# Bos taurus ABCE1 – ABCE1 protein [A4IFE6]

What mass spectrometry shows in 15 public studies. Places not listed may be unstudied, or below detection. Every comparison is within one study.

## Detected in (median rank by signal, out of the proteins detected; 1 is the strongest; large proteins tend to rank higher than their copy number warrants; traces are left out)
myoblasts	no. 530 of 4800 (1 study)
MDBK cells (Bos taurus with Caprine alphaherpesvirus 1)	no. 450 of 3100 (1 study)
MDBK cells	no. 460 of 3100 (1 study)
rumen epithelium	no. 870 of 3000 (1 study)
kidney	no. 1300 of 5200 (1 study)
blastocyst	no. 930 of 2200 (2 studies, 760 to 1100)
anterior pituitary	no. 1400 of 3800 (1 study)
endometrial epithelial cells	no. 990 of 1700 (1 study)
submandibular gland	no. 1400 of 3100 (1 study)
granulosa cells	no. 1700 of 4100 (1 study)
testis	no. 2000 of 4400 (1 study)
cumulus cells	no. 1500 of 2100 (1 study)
sperm	no. 1600 of 2500 (1 study)
arcuate nucleus	no. 2400 of 4300 (1 study)

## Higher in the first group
pools of 4 in vivo-developed embryos from Holstein donor cows; blastocyst vs 8-12 cell stage: 3.9× (n=4)

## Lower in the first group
primary bovine myoblast lines derived from skeletal muscle and expanded in culture; conventional differentiation medium vs undifferentiated myoblasts in myoblast medium: 2.1× (n=2)